# Xenopus tropicalis arpc1a (Actin-related protein 2/3 complex subunit)

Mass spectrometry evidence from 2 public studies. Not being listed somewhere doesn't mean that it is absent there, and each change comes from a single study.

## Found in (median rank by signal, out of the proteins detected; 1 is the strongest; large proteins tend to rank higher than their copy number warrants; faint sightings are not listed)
toe tip — no. 550 of 2300 (1 study)
toe tip with claw — no. 620 of 2100 (1 study)
embryo — no. 900 of 1900 (1 study)
back skin — no. 950 of 2100 (1 study)

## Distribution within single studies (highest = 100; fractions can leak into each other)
toe tip 100, toe tip with claw 94, back skin 43

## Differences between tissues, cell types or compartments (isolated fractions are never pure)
Xenopus tropicalis | clawless outer toe tips vs back skin | 2.3x higher (n=3)
Xenopus tropicalis | clawed inner toe tips vs back skin | 2.2x higher (n=3)